FAA21, Medium-chain fatty acid-CoA ligase, Candida albicans

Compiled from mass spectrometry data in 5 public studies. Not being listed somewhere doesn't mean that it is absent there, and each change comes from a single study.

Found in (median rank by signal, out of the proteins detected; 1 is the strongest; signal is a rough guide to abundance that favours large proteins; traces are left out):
cultured cells | no. 2100 of 3600 (3 studies, 1900 to 2600)
bone marrow-derived macrophages (Mus musculus with Candida albicans) | no. 5000 of 9300 (1 study)

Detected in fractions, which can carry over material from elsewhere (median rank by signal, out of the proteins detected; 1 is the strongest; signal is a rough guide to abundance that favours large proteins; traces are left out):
cultured cells, mitochondria | no. 76 of 2000 (1 study)